## Hnrnpdl Heterogeneous nuclear ribonucleoprotein D-like in Cricetulus griseus

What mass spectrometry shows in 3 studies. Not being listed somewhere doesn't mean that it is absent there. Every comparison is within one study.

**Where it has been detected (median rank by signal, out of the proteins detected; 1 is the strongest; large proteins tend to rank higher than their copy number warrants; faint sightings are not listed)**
  CHO-K1 cells [#450 of 820 (2 studies, 370 to 540)]
  CHO cells [#540 of 1100 (1 study)]

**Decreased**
  day 7 vs day 3 of fed-batch cultivation [CHO-K1 cells from 2 L bioreactor fed-batch cultivations]: 1.8-fold (n=3)